PC O-43:6

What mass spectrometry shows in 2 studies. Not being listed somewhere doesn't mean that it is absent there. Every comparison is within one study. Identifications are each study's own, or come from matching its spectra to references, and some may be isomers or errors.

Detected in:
* testis (Mus musculus) [1 study]
* blood plasma (Mus musculus) [1 study]

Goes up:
* Fads2 knockout vs wild type — testis of 8-10 week old male C57BL/6J mice — 5.9x (n=3)